# Pseudomonas putida secB Protein-export protein SecB [Q88CX7]

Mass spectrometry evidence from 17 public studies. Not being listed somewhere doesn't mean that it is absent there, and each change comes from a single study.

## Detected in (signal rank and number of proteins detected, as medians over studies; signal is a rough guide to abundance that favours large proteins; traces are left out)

cultured cells | no. 330 of 2000 (16 studies, middle half 260 to 350)

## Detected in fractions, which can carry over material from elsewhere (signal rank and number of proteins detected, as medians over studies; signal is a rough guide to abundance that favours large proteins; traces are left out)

cultured cells, membranes | no. 580 of 2400 (1 study)

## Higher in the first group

gacA deletion vs parent strain — engineered Pseudomonas putida KT2440 strain 2162 cells — 1.6× (n=4)
48 h vs 8 h in deepwell plates — Pseudomonas putida KT2440 engineered strain 2595 — 1.9× (n=3)

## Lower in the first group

50 uM PQQ vs DMSO, start-phase culture — Pseudomonas putida KT2440 cells — 1.6× (n=4)